NCAM1, Neural cell adhesion molecule 1, Gallus gallus [P13590]

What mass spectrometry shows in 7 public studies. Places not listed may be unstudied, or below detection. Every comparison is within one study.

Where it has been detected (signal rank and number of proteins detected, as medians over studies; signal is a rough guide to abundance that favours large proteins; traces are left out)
• brain | rank 64 of 6300 (1 study)
• blood plasma | rank 140 of 660 (1 study)
• midbrain | rank 970 of 5800 (1 study)
• skeletal muscle | rank 460 of 1000 (1 study)
• chondrogenic micromass culture | rank 1300 of 5900 (1 study)

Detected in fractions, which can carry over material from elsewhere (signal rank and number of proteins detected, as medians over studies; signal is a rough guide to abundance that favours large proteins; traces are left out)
• pectoralis major muscle, sarcoplasmic reticulum | rank 170 of 1700 (1 study)

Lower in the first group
• day 6 vs day 1 of chondrogenic culture, in chondrogenic micromass cultures from chicken embryonic limb bud chondroprogenitor cells: 2.7x (n=3)

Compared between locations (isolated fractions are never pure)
• migrasomes (collagen) vs cell body, in Gallus gallus embryo cells: 4.9x higher (n=3)